## purB – Adenylosuccinate lyase in Acinetobacter baumannii

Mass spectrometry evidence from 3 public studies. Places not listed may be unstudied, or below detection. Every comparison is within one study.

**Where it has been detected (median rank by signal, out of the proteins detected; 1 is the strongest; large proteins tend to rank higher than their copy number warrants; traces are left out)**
- cultured cells; #190 of 1800 (3 studies, 140 to 240)

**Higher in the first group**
- lyophilized vs flash-frozen cell pellets before bead-beating, in cultured Acinetobacter baumannii multi-drug resistant environmental strain AB472 cells grown in LB broth: 1.6× (n=5)

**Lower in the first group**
- xanthocillin X-resistant mutants vs wild type, in Acinetobacter baumannii ATCC 19606 cells: 1.6× (n=4)